Title: DG 14:0_14:1

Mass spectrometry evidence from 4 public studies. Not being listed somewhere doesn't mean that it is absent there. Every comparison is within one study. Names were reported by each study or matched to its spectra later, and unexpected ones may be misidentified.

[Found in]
  head (Drosophila melanogaster); 1 study
  HEK293 cells (Homo sapiens); 1 study
  liver (Mus musculus); 1 study
  liver tumor (Mus musculus); 1 study

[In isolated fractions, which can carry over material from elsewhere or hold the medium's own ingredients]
  SH-SY5Y cells, endolysosomes (Homo sapiens); 1 study